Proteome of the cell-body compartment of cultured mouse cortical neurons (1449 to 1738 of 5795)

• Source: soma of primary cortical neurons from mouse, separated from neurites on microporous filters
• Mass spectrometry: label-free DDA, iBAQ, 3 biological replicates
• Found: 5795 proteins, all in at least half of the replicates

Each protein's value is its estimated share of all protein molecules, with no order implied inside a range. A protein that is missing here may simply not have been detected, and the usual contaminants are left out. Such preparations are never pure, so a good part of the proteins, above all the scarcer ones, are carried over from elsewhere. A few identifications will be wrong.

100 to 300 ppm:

| Symbol | Protein name |
| --- | --- |
| Abr | Active breakpoint cluster region-related protein |
| Acsl6 | Long-chain-fatty-acid--CoA ligase 6 |
| Agpat1 | 1-acyl-sn-glycerol-3-phosphate acyltransferase alpha |
| Aifm1 | Apoptosis-inducing factor 1, mitochondrial |
| Akr7a2 | Aflatoxin B1 aldehyde reductase member 2 |
| Ap3m1 | AP-3 complex subunit mu-1 |
| Arfip2 | Arfaptin-2 |
| Arxes2/Arxes1 | Adipocyte-related X-chromosome expressed sequence 2 |
| Astn1 | Astrotactin-1 |
| Atcay | Caytaxin |
| Bud31 | Protein BUD31 homolog |
| Bzw2 | eIF5-mimic protein 1 |
| Ccar2 | Cell cycle and apoptosis regulator protein 2 |
| Cdc42bpb | Serine/threonine-protein kinase MRCK beta |
| Cmc1 | COX assembly mitochondrial protein homolog |
| Cpsf6 | Cleavage and polyadenylation specificity factor subunit 6 |
| Ctnnd2 | Catenin delta-2 |
| Dap3 | Small ribosomal subunit protein mS29 |
| Dgke | Diacylglycerol kinase epsilon |
| Dnal1 | Dynein axonemal light chain 1 |
| Drg2 | Developmentally-regulated GTP-binding protein 2 |
| Eftud2 | 116 kDa U5 small nuclear ribonucleoprotein component |
| Eif2b2 | Translation initiation factor eIF2B subunit beta |
| Eps15l1 | Epidermal growth factor receptor substrate 15-like 1 |
| Fads1 | Acyl-CoA (8-3)-desaturase |
| Fads2 | Acyl-CoA 6-desaturase |
| Fam98b | Protein FAM98B |
| Fgf12 | Fibroblast growth factor 12 |
| Gabbr1 | Gamma-aminobutyric acid type B receptor subunit 1 |
| Gba1 | Lysosomal acid glucosylceramidase |
| Gid8 | Glucose-induced degradation protein 8 homolog |
| Gstm1 | Glutathione S-transferase Mu 1 |
| Gstm5 | Glutathione S-transferase Mu 5 |
| Habp4 | Intracellular hyaluronan-binding protein 4 |
| Hmgn3 | High mobility group nucleosome-binding domain-containing protein 3 |
| Hnrnph3 | Heterogeneous nuclear ribonucleoprotein H3 |
| Hsd17b4 | Peroxisomal multifunctional enzyme type 2 |
| Igsf8 | Immunoglobulin superfamily member 8 |
| Ilf3 | Interleukin enhancer-binding factor 3 |
| Inpp4a | Inositol polyphosphate-4-phosphatase type I A |
| Isoc1 | Isochorismatase domain-containing protein 1 |
| Kcnab2 | Voltage-gated potassium channel subunit beta-2 |
| Kiaa0513 | Uncharacterized protein KIAA0513 |
| Lamtor1 | Ragulator complex protein LAMTOR1 |
| Lamtor3 | Ragulator complex protein LAMTOR3 |
| Lsm12 | Protein LSM12 |
| Lsm4 | U6 snRNA-associated Sm-like protein LSm4 |
| Lta4h | Leukotriene A-4 hydrolase |
| Luc7l3 | Luc7-like protein 3 |
| Macrod2 | ADP-ribose glycohydrolase MACROD2 |
| Me3 | NADP-dependent malic enzyme, mitochondrial |
| Mecr | Enoyl-[acyl-carrier-protein] reductase, mitochondrial |
| Mesd | LRP chaperone MESD |
| Mlec | Malectin |
| Mrps18b | Small ribosomal subunit protein mS40 |
| Mrps6 | Small ribosomal subunit protein bS6m |
| Mtcl3 | Microtubule cross-linking factor 3 |
| Naa15 | N-alpha-acetyltransferase 15, NatA auxiliary subunit |
| Nae1 | NEDD8-activating enzyme E1 regulatory subunit |
| Ndufaf2 | NADH dehydrogenase [ubiquinone] 1 alpha subcomplex assembly factor 2 |
| Nomo1 | BOS complex subunit NOMO1 |
| Nploc4 | Nuclear protein localization protein 4 homolog |
| Numbl | Numb-like protein |
| Ociad2 | OCIA domain-containing protein 2 |
| Pacs1 | Phosphofurin acidic cluster sorting protein 1 |
| Pals2 | Protein PALS2 |
| Pex19 | Peroxisomal biogenesis factor 19 |
| Pigs | GPI-anchor transamidase component PIGS |
| Pip5k1c | Phosphatidylinositol 4-phosphate 5-kinase type-1 gamma |
| Plaa | Phospholipase A-2-activating protein |
| Plxna4 | Plexin-A4 |
| Pmpcb | Mitochondrial-processing peptidase subunit beta |
| Ppp1r14c | Protein phosphatase 1 regulatory subunit 14C |
| Ppp1r2 | Protein phosphatase inhibitor 2 |
| Praf2 | PRA1 family protein 2 |
| Prpf8 | Pre-mRNA-processing-splicing factor 8 |
| Puf60 | Poly(U)-binding-splicing factor PUF60 |
| Pycr2 | Pyrroline-5-carboxylate reductase 2 |
| Rab4b | Ras-related protein Rab-4B |
| Rab9b | Ras-related protein Rab-9B |
| Rbbp7 | Histone-binding protein RBBP7 |
| Rph3a | Rabphilin-3A |
| Rundc3a | RUN domain-containing protein 3A |
| Sec24c | SEC24 homolog C, COPII coat complex component |
| Sf3a1 | Splicing factor 3A subunit 1 |
| Slc39a10 | Zinc transporter ZIP10 |
| Slc7a5 | Large neutral amino acids transporter small subunit 1 |
| Sms | Spermine synthase |
| Snrpb2 | U2 small nuclear ribonucleoprotein B'' |
| Srgap3 | SLIT-ROBO Rho GTPase-activating protein 3 |
| Stam | Signal transducing adapter molecule 1 |
| Syn3 | Synapsin-3 |
| Them4 | Acyl-coenzyme A thioesterase THEM4 |
| Timm10b | Mitochondrial import inner membrane translocase subunit Tim10 B |
| Timm23 | Mitochondrial import inner membrane translocase subunit Tim23 |
| Tppp3 | Tubulin polymerization-promoting protein family member 3 |
| Uba3 | NEDD8-activating enzyme E1 catalytic subunit |
| Ube2v2 | Ubiquitin-conjugating enzyme E2 variant 2 |
| Ufc1 | Ubiquitin-fold modifier-conjugating enzyme 1 |
| Ufd1 | Ubiquitin recognition factor in ER-associated degradation protein 1 |
| Uggt1 | UDP-glucose:glycoprotein glucosyltransferase 1 |
| Wdr37 | WD repeat-containing protein 37 |

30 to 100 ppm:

| Gene | Description |
| --- | --- |
| Acadl | Long-chain specific acyl-CoA dehydrogenase, mitochondrial |
| Actl6b | Actin-like protein 6B |
| Adsl | Adenylosuccinate lyase |
| Agfg1 | Arf-GAP domain and FG repeat-containing protein 1 |
| Agpat3 | 1-acyl-sn-glycerol-3-phosphate acyltransferase gamma |
| Aldh1l2 | Mitochondrial 10-formyltetrahydrofolate dehydrogenase |
| Aldh3a2 | Aldehyde dehydrogenase family 3 member A2 |
| Aldh9a1 | 4-trimethylaminobutyraldehyde dehydrogenase |
| Arf2 | ADP-ribosylation factor 2 |
| Arhgef7 | Rho guanine nucleotide exchange factor 7 |
| Atl2 | Atlastin-2 |
| Atp1b3 | Sodium/potassium-transporting ATPase subunit beta-3 |
| Atp6ap1 | V-type proton ATPase subunit S1 |
| Auh | Methylglutaconyl-CoA hydratase, mitochondrial |
| Babam2 | BRISC and BRCA1-A complex member 2 |
| Bax | Apoptosis regulator BAX |
| Bckdhb | 2-oxoisovalerate dehydrogenase subunit beta, mitochondrial |
| Bclaf1 | Bcl-2-associated transcription factor 1 |
| Brsk1 | Serine/threonine-protein kinase BRSK1 |
| Cacng8 | Voltage-dependent calcium channel gamma-8 subunit |
| Cap2 | Adenylyl cyclase-associated protein 2 |
| Capn2 | Calpain-2 catalytic subunit |
| Capn5 | Calpain-5 |
| Carm1 | Histone-arginine methyltransferase CARM1 |
| Cck | Cholecystokinin |
| Cdh2 | Cadherin-2 |
| Cdv3 | Protein CDV3 |
| Chmp1b2/Chmp1b1 | Charged multivesicular body protein 1B2 |
| Chp1 | Calcineurin B homologous protein 1 |
| Clcn6 | H(+)/Cl(-) exchange transporter 6 |
| Cmtm4 | CKLF-like MARVEL transmembrane domain-containing protein 4 |
| Cnih1 | Protein cornichon homolog 1 |
| Coa3 | Cytochrome c oxidase assembly factor 3 homolog, mitochondrial |
| Commd7 | COMM domain-containing protein 7 |
| Cops7a | COP9 signalosome complex subunit 7a |
| Cox7c | Cytochrome c oxidase subunit 7C, mitochondrial |
| Crmp1 | Dihydropyrimidinase-related protein 1 |
| Cspg5 | Chondroitin sulfate proteoglycan 5 |
| Cul2 | Cullin-2 |
| Cul3 | Cullin-3 |
| Cx3cl1 | Fractalkine |
| Cygb | Cytoglobin |
| Cyp46a1 | Cholesterol 24-hydroxylase |
| Dcaf7 | DDB1- and CUL4-associated factor 7 |
| Denr | Density-regulated protein |
| Dnajc6 | Auxilin |
| Dnm3 | Dynamin-3 |
| Drg1 | Developmentally-regulated GTP-binding protein 1 |
| Eif1ax | Eukaryotic translation initiation factor 1A, X-chromosomal |
| Eipr1 | EARP and GARP complex-interacting protein 1 |
| Elp1 | Elongator complex protein 1 |
| Emc1 | ER membrane protein complex subunit 1 |
| Emc2 | ER membrane protein complex subunit 2 |
| Emc3 | ER membrane protein complex subunit 3 |
| Emc8 | ER membrane protein complex subunit 8 |
| Eml2 | Echinoderm microtubule-associated protein-like 2 |
| Eri3 | ERI1 exoribonuclease 3 |
| Etfdh | Electron transfer flavoprotein-ubiquinone oxidoreductase, mitochondrial |
| Evl | Ena/VASP-like protein |
| Exoc1 | Exocyst complex component 1 |
| Exoc4 | Exocyst complex component 4 |
| Exoc7 | Exocyst complex component 7 |
| Fsd1l | FSD1-like protein |
| Fubp1 | Far upstream element-binding protein 1 |
| Gabarapl1 | Gamma-aminobutyric acid receptor-associated protein-like 1 |
| Gabrb3 | Gamma-aminobutyric acid receptor subunit beta-3 |
| Gabrg2 | Gamma-aminobutyric acid receptor subunit gamma-2 |
| Gatm | Glycine amidinotransferase, mitochondrial |
| Gga1 | ADP-ribosylation factor-binding protein GGA1 |
| Gmppb | Mannose-1-phosphate guanylyltransferase catalytic subunit beta |
| Gosr2 | Golgi SNAP receptor complex member 2 |
| Grin1 | Glutamate receptor ionotropic, NMDA 1 |
| Grk2 | Beta-adrenergic receptor kinase 1 |
| Hapln1 | Hyaluronan and proteoglycan link protein 1 |
| Hdac2 | Histone deacetylase 2 |
| Hdgf | Hepatoma-derived growth factor |
| Hdlbp | Vigilin |
| Hip1 | Huntingtin-interacting protein 1 |
| Hsd17b7 | 3-keto-steroid reductase/17-beta-hydroxysteroid dehydrogenase 7 |
| Impact | Protein IMPACT |
| Inpp1 | Inositol polyphosphate 1-phosphatase |
| Itsn1 | Intersectin-1 |
| Kifap3 | Kinesin-associated protein 3 |
| Kpna4 | Importin subunit alpha-3 |
| Lap3 | Cytosol aminopeptidase |
| Lingo1 | Leucine-rich repeat and immunoglobulin-like domain-containing nogo receptor-interacting protein 1 |
| Lrp1 | Prolow-density lipoprotein receptor-related protein 1 |
| Lrrc47 | Leucine-rich repeat-containing protein 47 |
| Lsm8 | U6 snRNA-associated Sm-like protein LSm8 |
| Mal2 | Protein MAL2 |
| Map1s | Microtubule-associated protein 1S |
| Mblac2 | Acyl-coenzyme A thioesterase MBLAC2 |
| Mccc2 | Methylcrotonoyl-CoA carboxylase beta chain, mitochondrial |
| Mcrip1 | Mapk-regulated corepressor-interacting protein 1 |
| Mff | Mitochondrial fission factor |
| Mmgt1 | ER membrane protein complex subunit 5 |
| Mras | Ras-related protein M-Ras |
| Mrpl16 | Large ribosomal subunit protein uL16m |
| Mtfr1l | Mitochondrial fission regulator 1-like |
| Myl6 | Myosin light polypeptide 6 |
| Myo18a | Unconventional myosin-XVIIIa |
| Nampt | Nicotinamide phosphoribosyltransferase |
| Ndufa11 | NADH dehydrogenase [ubiquinone] 1 alpha subcomplex subunit 11 |
| Necab2 | N-terminal EF-hand calcium-binding protein 2 |
| Nedd4 | E3 ubiquitin-protein ligase NEDD4 |
| Nfasc | Neurofascin |
| Nmt2 | Glycylpeptide N-tetradecanoyltransferase 2 |
| Nrdc | Nardilysin |
| Pak1 | Serine/threonine-protein kinase PAK 1 |
| Panx1 | Pannexin-1 |
| Pcyox1l | Prenylcysteine oxidase 1-like |
| Pdcd10 | Programmed cell death protein 10 |
| Pde6d | Retinal rod rhodopsin-sensitive cGMP 3',5'-cyclic phosphodiesterase subunit delta |
| Pdk3 | [Pyruvate dehydrogenase (acetyl-transferring)] kinase isozyme 3, mitochondrial |
| Pitpnb | Phosphatidylinositol transfer protein beta isoform |
| Plppr2 | Phospholipid phosphatase-related protein type 2 |
| Plxna1 | Plexin-A1 |
| Pnpo | Pyridoxine-5'-phosphate oxidase |
| Ppa2 | Inorganic pyrophosphatase 2, mitochondrial |
| Ppp2r5b | Serine/threonine-protein phosphatase 2A 56 kDa regulatory subunit beta isoform |
| Prmt8 | Protein arginine N-methyltransferase 8 |
| Prpsap2 | Phosphoribosyl pyrophosphate synthase-associated protein 2 |
| Psd3 | Pleckstrin and Sec7 domain containing 3 |
| Psmd9 | 26S proteasome non-ATPase regulatory subunit 9 |
| Psme3 | Proteasome activator complex subunit 3 |
| Psph | Phosphoserine phosphatase |
| Ptges2 | Prostaglandin E synthase 2 |
| Ptpn11 | Tyrosine-protein phosphatase non-receptor type 11 |
| Ptrh2 | Peptidyl-tRNA hydrolase 2, mitochondrial |
| Rab11b | Ras-related protein Rab-11B |
| Rab33a | Ras-related protein Rab-33A |
| Rab8a | Ras-related protein Rab-8A |
| Rae1 | mRNA export factor |
| Ralb | Ras-related protein Ral-B |
| Ranbp3 | Ran-binding protein 3 |
| Rangap1 | Ran GTPase-activating protein 1 |
| Rbm25 | RNA-binding protein 25 |
| Rbmxl1 | RNA binding motif protein, X-linked-like-1 |
| Rhof | Rho-related GTP-binding protein RhoF |
| Ric8a | Chaperone Ric-8A |
| Rps10 | Small ribosomal subunit protein eS10 |
| Rps27l | Small ribosomal subunit protein eS27-like |
| RtcA | RNA 3'-terminal phosphate cyclase |
| Rwdd1 | RWD domain-containing protein 1 |
| S100a4 | Protein S100-A4 |
| Sap18 | Histone deacetylase complex subunit SAP18 |
| Scamp3 | Secretory carrier-associated membrane protein 3 |
| Sdr39u1 | Epimerase family protein SDR39U1 |
| Sec24b | SEC24 homolog B, COPII coat complex component |
| Serpinb6 | Serpin B6 |
| Sestd1 | SEC14 domain and spectrin repeat-containing protein 1 |
| Sgtb | Small glutamine-rich tetratricopeptide repeat-containing protein beta |
| Slc22a17 | Solute carrier family 22 member 17 |
| Slc25a27 | Mitochondrial uncoupling protein 4 |
| Slc25a51 | Mitochondrial nicotinamide adenine dinucleotide transporter SLC25A51 |
| Slc27a4 | Long-chain fatty acid transport protein 4 |
| Slc6a11 | Sodium- and chloride-dependent GABA transporter 3 |
| Smap | Small acidic protein |
| Smap2 | Stromal membrane-associated protein 2 |
| Smarcc2 | SWI/SNF complex subunit SMARCC2 |
| Snrnp200 | U5 small nuclear ribonucleoprotein 200 kDa helicase |
| Src | Proto-oncogene tyrosine-protein kinase Src |
| Srcap | Snf2-related CREBBP activator protein |
| Srp19 | Signal recognition particle 19 kDa protein |
| Srp68 | Signal recognition particle subunit SRP68 |
| Srp9 | Signal recognition particle 9 kDa protein |
| Stmn3 | Stathmin-3 |
| Strn4 | Striatin-4 |
| Stum | Protein stum homolog |
| Stx16 | Syntaxin-16 |
| Sv2b | Synaptic vesicle glycoprotein 2B |
| Timm44 | Mitochondrial import inner membrane translocase subunit TIM44 |
| Timm8b | Mitochondrial import inner membrane translocase subunit Tim8 B |
| Tmed4 | Transmembrane emp24 domain-containing protein 4 |
| Tmem167a | Protein kish-A |
| Tmx1 | Thioredoxin-related transmembrane protein 1 |
| Tnpo3 | Transportin-3 |
| Trappc1 | Trafficking protein particle complex subunit 1 |
| Triap1 | TP53-regulated inhibitor of apoptosis 1 |
| Tsnax | Translin-associated protein X |
| Twf1 | Twinfilin-1 |
| Ugp2 | UTP--glucose-1-phosphate uridylyltransferase |
| Usp9x | Ubiquitin carboxyl-terminal hydrolase 9X |
| Vkorc1l1 | Vitamin K epoxide reductase complex subunit 1-like protein 1 |
| Vps28 | Vacuolar protein sorting-associated protein 28 homolog |
| Vps52 | Vacuolar protein sorting-associated protein 52 homolog |
| Ythdf3 | YTH domain-containing family protein 3 |
| Znf326 | DBIRD complex subunit ZNF326 |